Phosphosite changes in human SW837 colorectal cancer cells after 24 h of MRTX1257 (1 to 150 of 1204)

SW837 is a human colorectal adenocarcinoma line carrying a KRAS G12C mutation. MRTX1257 is a covalent, mutant-selective KRAS G12C inhibitor that blocks signalling through the MAPK pathway. Cells were treated with 20 nM MRTX1257 or DMSO for 24 hours, and phosphopeptides were enriched and quantified with isobaric tags.

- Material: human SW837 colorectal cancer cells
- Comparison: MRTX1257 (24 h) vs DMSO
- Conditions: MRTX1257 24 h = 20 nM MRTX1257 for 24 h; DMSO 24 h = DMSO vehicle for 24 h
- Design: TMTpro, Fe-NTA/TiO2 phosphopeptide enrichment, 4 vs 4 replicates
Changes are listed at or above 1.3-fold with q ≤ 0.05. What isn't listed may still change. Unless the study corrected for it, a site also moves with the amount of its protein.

Of 7976 phosphorylation sites tested, 512 were higher and 692 lower in “MRTX1257 24 h” than in “DMSO 24 h”.

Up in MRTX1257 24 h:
RNA polymerase-associated protein CTR9 homolog (CTR9 S1072) [Q6PD62]: 4-fold, 4/4 agree; Serine/arginine-rich splicing factor 2 (SRSF2 S220) [Q01130]: 3.9-fold, 4/4 agree; Serine/arginine repetitive matrix protein 1 (SRRM1 S685) [Q8IYB3]: 3.4-fold, 4/4 agree; FACT complex subunit SSRP1 (SSRP1 S672) [Q08945]: 3.4-fold, 4/4 agree; Programmed cell death protein 4 (PDCD4 S94) [Q53EL6]: 3.1-fold, 4/4 agree; Tight junction protein 1 (TJP1 S315) [Q07157]: 3.1-fold, 4/4 agree; Zinc finger CCCH domain-containing protein 13 (ZC3H13 S1017) [Q5T200]: 3-fold, 4/4 agree; RNA polymerase-associated protein LEO1 (LEO1 S296) [Q8WVC0]: 3-fold, 4/4 agree; Nuclear ubiquitous casein and cyclin-dependent kinase substrate 1 (NUCKS1 S75) [Q9H1E3]: 2.9-fold, 4/4 agree; Transformer-2 protein homolog alpha (TRA2A Y91) [Q13595]: 2.9-fold, 4/4 agree; Catenin delta-1 (CTNND1 S352) [O60716]: 2.9-fold, 4/4 agree.
Serine/arginine repetitive matrix protein 1 (SRRM1 S705) [Q8IYB3]: 2.8-fold, 4/4 agree; Zinc finger CCCH domain-containing protein 4 (ZC3H4 S94) [Q9UPT8]: 2.8-fold, 4/4 agree; Serine/arginine-rich splicing factor 3 (SRSF3 S138) [P84103]: 2.7-fold, 4/4 agree; Serine/arginine-rich splicing factor 1 (SRSF1 S242) [Q07955]: 2.7-fold, 4/4 agree; Splicing factor, arginine/serine-rich 19 (SCAF1 S614) [Q9H7N4]: 2.7-fold, 4/4 agree; WD repeat domain phosphoinositide-interacting protein 2 (WIPI2 S388) [Q9Y4P8]: 2.6-fold, 4/4 agree; Serine/arginine-rich splicing factor 6 (SRSF6 S190) [Q13247]: 2.6-fold, 4/4 agree; U3 small nucleolar ribonucleoprotein protein MPP10 (MPHOSPH10 S167) [O00566]: 2.5-fold, 4/4 agree; pre-rRNA 2'-O-ribose RNA methyltransferase FTSJ3 (FTSJ3 S336) [Q8IY81]: 2.5-fold, 4/4 agree; Serine/arginine-rich splicing factor 2 (SRSF2 S191) [Q01130]: 2.5-fold, 4/4 agree; HIRA-interacting protein 3 (HIRIP3 S305) [Q9BW71]: 2.5-fold, 4/4 agree.
Serine/arginine repetitive matrix protein 1 (SRRM1 S530) [Q8IYB3]: 2.4-fold, 4/4 agree; Serine/arginine repetitive matrix protein 1 (SRRM1 S707) [Q8IYB3]: 2.4-fold, 4/4 agree; Rab11 family-interacting protein 1 (RAB11FIP1 S345) [Q6WKZ4]: 2.4-fold, 4/4 agree; PC4 and SFRS1-interacting protein (PSIP1 S275) [O75475]: 2.4-fold, 4/4 agree; RalA-binding protein 1 (RALBP1 S92) [Q15311]: 2.4-fold, 4/4 agree; Zinc transporter SLC39A7 (SLC39A7 S275) [Q92504]: 2.4-fold, 4/4 agree; Zinc transporter SLC39A7 (SLC39A7 S276) [Q92504]: 2.4-fold, 4/4 agree; Thyroid hormone receptor-associated protein 3 (THRAP3 S740) [Q9Y2W1]: 2.4-fold, 4/4 agree; Protein PRRC2A (PRRC2A S1089) [P48634]: 2.3-fold, 4/4 agree; YTH domain-containing protein 1 (YTHDC1 T148) [Q96MU7]: 2.3-fold, 4/4 agree; Transformer-2 protein homolog beta (TRA2B S87) [P62995]: 2.3-fold, 4/4 agree.
Protein SON (SON S2013) [P18583]: 2.3-fold, 4/4 agree; Hepatoma-derived growth factor (HDGF S133) [P51858]: 2.3-fold, 4/4 agree; RNA polymerase-associated protein LEO1 (LEO1 S220) [Q8WVC0]: 2.3-fold, 4/4 agree; RB1-inducible coiled-coil protein 1 (RB1CC1 T646) [Q8TDY2]: 2.3-fold, 4/4 agree; Serine/arginine repetitive matrix protein 2 (SRRM2 S1581) [Q9UQ35]: 2.3-fold, 4/4 agree; Zinc finger CCCH domain-containing protein 4 (ZC3H4 S808) [Q9UPT8]: 2.3-fold, 4/4 agree; Serine/arginine repetitive matrix protein 2 (SRRM2 S2727) [Q9UQ35]: 2.2-fold, 4/4 agree; THUMP domain-containing protein 1 (THUMPD1 S88) [Q9NXG2]: 2.2-fold, 4/4 agree; Serine/arginine repetitive matrix protein 2 (SRRM2 S1842) [Q9UQ35]: 2.2-fold, 4/4 agree; Serine/arginine repetitive matrix protein 2 (SRRM2 T1844) [Q9UQ35]: 2.2-fold, 4/4 agree; Calcium homeostasis endoplasmic reticulum protein (CHERP S804) [Q8IWX8]: 2.2-fold, 4/4 agree.
28 kDa heat- and acid-stable phosphoprotein (PDAP1 S63) [Q13442]: 2.2-fold, 4/4 agree; Serine/arginine repetitive matrix protein 2 (SRRM2 S1600) [Q9UQ35]: 2.2-fold, 4/4 agree; Aminopeptidase B (RNPEP S7) [Q9H4A4]: 2.2-fold, 3/3 agree; RNA polymerase-associated protein CTR9 homolog (CTR9 S1066) [Q6PD62]: 2.2-fold, 4/4 agree; Serine/arginine-rich splicing factor 6 (SRSF6 S316) [Q13247]: 2.2-fold, 4/4 agree; Serine/arginine-rich splicing factor 3 (SRSF3 S160) [P84103]: 2.2-fold, 4/4 agree; Glycogen [starch] synthase, muscle (GYS1 S657) [P13807]: 2.2-fold, 4/4 agree; Transformer-2 protein homolog alpha (TRA2A T88) [Q13595]: 2.2-fold, 4/4 agree; U3 small nucleolar ribonucleoprotein protein MPP10 (MPHOSPH10 S171) [O00566]: 2.2-fold, 4/4 agree; DNA replication licensing factor MCM3 (MCM3 T722) [P25205]: 2.1-fold, 4/4 agree; SWI/SNF complex subunit SMARCC2 (SMARCC2 S304) [Q8TAQ2]: 2.1-fold, 4/4 agree.
Serine/arginine repetitive matrix protein 1 (SRRM1 S706) [Q8IYB3]: 2.1-fold, 4/4 agree; Calcium homeostasis endoplasmic reticulum protein (CHERP S806) [Q8IWX8]: 2.1-fold, 4/4 agree; HIRA-interacting protein 3 (HIRIP3 S301) [Q9BW71]: 2.1-fold, 4/4 agree; Serine/arginine repetitive matrix protein 2 (SRRM2 S937) [Q9UQ35]: 2.1-fold, 4/4 agree; Nuclear ubiquitous casein and cyclin-dependent kinase substrate 1 (NUCKS1 S79) [Q9H1E3]: 2.1-fold, 4/4 agree; Serine/arginine-rich splicing factor 7 (SRSF7 S227) [Q16629]: 2.1-fold, 4/4 agree; Zinc finger protein 185 (ZNF185 T158) [O15231]: 2-fold, 4/4 agree; Programmed cell death protein 4 (PDCD4 S68) [Q53EL6]: 2-fold, 4/4 agree; Deoxynucleoside triphosphate triphosphohydrolase SAMHD1 (SAMHD1 S18) [Q9Y3Z3]: 2-fold, 4/4 agree; SWI/SNF complex subunit SMARCC2 (SMARCC2 S302) [Q8TAQ2]: 2-fold, 4/4 agree; CAP-Gly domain-containing linker protein 2 (CLIP2 S207) [Q9UDT6]: 2-fold, 4/4 agree.
Unconventional myosin-XVIIIa (MYO18A S2002) [Q92614]: 2-fold, 4/4 agree; Serine/arginine repetitive matrix protein 2 (SRRM2 S486) [Q9UQ35]: 2-fold, 4/4 agree; Serine/arginine repetitive matrix protein 2 (SRRM2 S1478) [Q9UQ35]: 2-fold, 4/4 agree; Serine/arginine repetitive matrix protein 2 (SRRM2 T476) [Q9UQ35]: 2-fold, 4/4 agree; Proline-rich protein 15-like protein (PRR15L S73) [Q9BU68]: 2-fold, 4/4 agree; TSC22 domain family protein 4 (TSC22D4 S165) [Q9Y3Q8]: 2-fold, 4/4 agree; Bridge-like lipid transfer protein family member 2 (BLTP2 S168) [Q14667]: 2-fold, 4/4 agree; RalBP1-associated Eps domain-containing protein 1 (REPS1 S540) [Q96D71]: 2-fold, 4/4 agree; Pre-mRNA-processing factor 40 homolog A (PRPF40A T932) [O75400]: 2-fold, 4/4 agree.

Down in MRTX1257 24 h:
Tensin-4 (TNS4 S350) [Q8IZW8]: 4.6-fold, 4/4 agree; A-kinase anchor protein 1, mitochondrial (AKAP1 S445) [Q92667]: 3.5-fold, 4/4 agree; Neuroblast differentiation-associated protein AHNAK (AHNAK S135) [Q09666]: 3.1-fold, 4/4 agree; Uridine-cytidine kinase 2 (UCK2 S254) [Q9BZX2]: 3-fold, 4/4 agree; DNA-directed RNA polymerase I subunit RPA43 (POLR1F S316) [Q3B726]: 3-fold, 4/4 agree; Nuclear cap-binding protein subunit 1 (NCBP1 S22) [Q09161]: 3-fold, 4/4 agree; Oxidation resistance protein 1 (OXR1 S201) [Q8N573]: 2.7-fold, 4/4 agree; Cell division control protein 6 homolog (CDC6 S54) [Q99741]: 2.7-fold, 4/4 agree.
Claspin (CLSPN S83) [Q9HAW4]: 2.6-fold, 4/4 agree; Translocon-associated protein subunit alpha (SSR1 S281) [P43307]: 2.5-fold, 4/4 agree; Eukaryotic translation initiation factor 4B (EIF4B S424) [P23588]: 2.5-fold, 4/4 agree; Remodeling and spacing factor 1 (RSF1 S397) [Q96T23]: 2.5-fold, 4/4 agree; Cell growth-regulating nucleolar protein (LYAR S258) [Q9NX58]: 2.5-fold, 4/4 agree; Ribosomal L1 domain-containing protein 1 (RSL1D1 T465) [O76021]: 2.4-fold, 4/4 agree; EH domain-binding protein 1 (EHBP1 S1058) [Q8NDI1]: 2.3-fold, 4/4 agree; TBC1 domain family member 4 (TBC1D4 S588) [O60343]: 2.3-fold, 4/4 agree.
Palladin (PALLD S893) [Q8WX93]: 2.3-fold, 4/4 agree; Tight junction protein 2 (TJP2 S163) [Q9UDY2]: 2.3-fold, 4/4 agree; Nestin (NES S680) [P48681]: 2.3-fold, 4/4 agree; Ankyrin repeat and KH domain-containing protein 1 (ANKHD1 S1679) [Q8IWZ3]: 2.2-fold, 4/4 agree; Telomere length regulation protein TEL2 homolog (TELO2 S836) [Q9Y4R8]: 2.2-fold, 4/4 agree; Nucleolar RNA helicase 2 (DDX21 S71) [Q9NR30]: 2.2-fold, 4/4 agree; Uracil-DNA glycosylase (UNG S23) [P13051]: 2.2-fold, 4/4 agree; Large ribosomal subunit protein eL29 (RPL29 S158) [P47914]: 2.1-fold, 4/4 agree.
Claspin (CLSPN S810) [Q9HAW4]: 2.1-fold, 4/4 agree; Plectin (PLEC S4408) [Q15149]: 2.1-fold, 4/4 agree; Coilin (COIL T303) [P38432]: 2.1-fold, 4/4 agree; LIM domain and actin-binding protein 1 (LIMA1 S225) [Q9UHB6]: 2.1-fold, 4/4 agree; Protein ELYS (AHCTF1 T1257) [Q8WYP5]: 2.1-fold, 4/4 agree; Ankyrin repeat domain-containing protein 17 (ANKRD17 S1709) [O75179]: 2-fold, 4/4 agree; H/ACA ribonucleoprotein complex subunit DKC1 (DKC1 S21) [O60832]: 2-fold, 4/4 agree; Nucleolar and coiled-body phosphoprotein 1 (NOLC1 S643) [Q14978]: 2-fold, 4/4 agree.
La-related protein 4 (LARP4 S647) [Q71RC2]: 2-fold, 4/4 agree; Protein Shroom3 (SHROOM3 S1281) [Q8TF72]: 2-fold, 4/4 agree; Ribosomal L1 domain-containing protein 1 (RSL1D1 S427) [O76021]: 2-fold, 4/4 agree; Zinc finger CCCH domain-containing protein 8 (ZC3H8 S59) [Q8N5P1]: 2-fold, 4/4 agree; Serine/arginine repetitive matrix protein 2 (SRRM2 T2599) [Q9UQ35]: 2-fold, 4/4 agree; Neuropilin-1 (NRP1 S894) [O14786]: 2-fold, 4/4 agree; Metastasis-associated protein MTA1 (MTA1 T564) [Q13330]: 2-fold, 4/4 agree; Striatin-interacting protein 1 (STRIP1 S63) [Q5VSL9]: 2-fold, 4/4 agree.
Mdm2-binding protein (MTBP S639) [Q96DY7]: 2-fold, 4/4 agree; ATPase family AAA domain-containing protein 2 (ATAD2 S342) [Q6PL18]: 2-fold, 4/4 agree; Transcription factor 12 (TCF12 T560) [Q99081]: 2-fold, 4/4 agree; Histone H1.5 (H1-5 S18) [P16401]: 2-fold, 4/4 agree; 28S rRNA (cytosine(4447)-C(5))-methyltransferase (NOP2 S786) [P46087]: 2-fold, 4/4 agree; Stearoyl-CoA desaturase (SCD S198) [O00767]: 2-fold, 4/4 agree; NOP protein chaperone 1 (NOPCHAP1 S15) [Q8N5I9]: 2-fold, 4/4 agree; Filamin-A (FLNA S968) [P21333]: 2-fold, 4/4 agree.
Multifunctional protein CAD (CAD S1859) [P27708]: 2-fold, 4/4 agree; Forkhead box protein K2 (FOXK2 S170) [Q01167]: 1.9-fold, 4/4 agree; Ragulator complex protein LAMTOR1 (LAMTOR1 S27) [Q6IAA8]: 1.9-fold, 4/4 agree; Tensin-4 (TNS4 S197) [Q8IZW8]: 1.9-fold, 4/4 agree; Ran-binding protein 9 (RANBP9 S467) [Q96S59]: 1.9-fold, 4/4 agree; Proline-rich AKT1 substrate 1 (AKT1S1 T246) [Q96B36]: 1.9-fold, 4/4 agree; Ladinin-1 (LAD1 T40) [O00515]: 1.9-fold, 4/4 agree; m7GpppN-mRNA hydrolase (DCP2 S329) [Q8IU60]: 1.9-fold, 4/4 agree.
Large ribosomal subunit protein uL11 (RPL12 S38) [P30050]: 1.9-fold, 4/4 agree; MKI67 FHA domain-interacting nucleolar phosphoprotein (NIFK T223) [Q9BYG3]: 1.9-fold, 4/4 agree; SERPINE1 mRNA-binding protein 1 (SERBP1 S234) [Q8NC51]: 1.9-fold, 4/4 agree; A-kinase anchor protein 12 (AKAP12 S1331) [Q02952]: 1.9-fold, 4/4 agree; Pre-mRNA 3'-end-processing factor FIP1 (FIP1L1 S259) [Q6UN15]: 1.9-fold, 4/4 agree; Ribonucleoside-diphosphate reductase subunit M2 (RRM2 S20) [P31350]: 1.9-fold, 4/4 agree; NOP protein chaperone 1 (NOPCHAP1 S178) [Q8N5I9]: 1.9-fold, 4/4 agree; Wee1-like protein kinase (WEE1 T644) [P30291]: 1.9-fold, 4/4 agree.
Coiled-coil domain-containing protein 86 (CCDC86 S58) [Q9H6F5]: 1.9-fold, 4/4 agree; FACT complex subunit SSRP1 (SSRP1 S657) [Q08945]: 1.9-fold, 4/4 agree; Ephrin type-A receptor 2 (EPHA2 S901) [P29317]: 1.9-fold, 4/4 agree; Telomeric repeat-binding factor 1 (TERF1 T371) [P54274]: 1.9-fold, 4/4 agree; Retinoblastoma-associated protein (RB1 S795) [P06400]: 1.9-fold, 4/4 agree; Insulin receptor substrate 1 (IRS1 S3) [P35568]: 1.9-fold, 4/4 agree; Uracil-DNA glycosylase (UNG S14) [P13051]: 1.9-fold, 4/4 agree; CD2-associated protein (CD2AP S232) [Q9Y5K6]: 1.8-fold, 4/4 agree.
Sister chromatid cohesion protein PDS5 homolog A (PDS5A T1208) [Q29RF7]: 1.8-fold, 4/4 agree; Peptidyl-prolyl cis-trans isomerase G (PPIG T562) [Q13427]: 1.8-fold, 4/4 agree; Peptidyl-prolyl cis-trans isomerase G (PPIG S560) [Q13427]: 1.8-fold, 4/4 agree.

Rising sites cluster on SR splicing factors (SRSF1, SRSF2, SRSF3, SRSF6), SRRM1 and the PAF complex subunits CTR9 and LEO1. Falling sites include CDC6 S54, claspin and UCK2, pointing to slowed proliferation. Site-level values were not corrected for protein abundance.